**Hars, Dead end homolog 1 (Zebrafish) in Rattus norvegicus**

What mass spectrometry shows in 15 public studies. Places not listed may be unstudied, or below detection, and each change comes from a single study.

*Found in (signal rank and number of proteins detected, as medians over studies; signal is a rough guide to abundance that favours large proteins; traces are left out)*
neurointermediate lobe of pituitary | #530 of 7400 (2 studies, 480 to 570)
oligodendrocyte precursor cells | #400 of 3400 (1 study)
heart primordium | #740 of 7200 (1 study)
primitive heart tube | #740 of 7100 (1 study)
spermatids | #600 of 4200 (1 study)
spermatocytes | #610 of 4300 (1 study)
Sertoli cells | #730 of 4400 (1 study)
right atrium | #840 of 5700 (1 study)
left atrium | #860 of 5600 (1 study)
right ventricle | #840 of 5300 (1 study)
left ventricle | #890 of 5400 (1 study)
heart left ventricle | #800 of 3300 (2 studies, 610 to 990)
PC12 cells | #840 of 3600 (1 study)
R28 cells | #1000 of 4200 (1 study)
skin | #500 of 780 (1 study)
heart | #1200 of 4400 (2 studies, 1100 to 1400)
colon | #900 of 1800 (1 study)
thymus | #1600 of 3800 (1 study)